**TG 22:2_36:3**

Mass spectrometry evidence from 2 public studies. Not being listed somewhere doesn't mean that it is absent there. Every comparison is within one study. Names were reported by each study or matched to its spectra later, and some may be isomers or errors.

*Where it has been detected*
* liver (Mus musculus) [1 study]
* liver tumor (Mus musculus) [1 study]

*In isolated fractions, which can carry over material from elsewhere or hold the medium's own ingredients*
* SH-SY5Y cells, endolysosomes (Homo sapiens) [1 study]

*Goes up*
* high fat diet vs control diet, both PBS injected — liver of adult male C57BL/6N mice — 5-fold (n=4)